**HYAL2 (Hyaluronidase), Sus scrofa**

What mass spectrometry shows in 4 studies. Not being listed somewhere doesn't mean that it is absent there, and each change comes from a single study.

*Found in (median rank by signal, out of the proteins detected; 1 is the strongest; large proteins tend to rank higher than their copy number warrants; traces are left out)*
  lung [no. 2500 of 4600 (1 study)]
  lung [no. 3400 of 6100 (1 study)]
  pituitary gland [no. 4200 of 6400 (1 study)]

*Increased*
  backfat of Ningxiang barrow pigs; 360 days vs 60 days of age: 1.3-fold (n=3)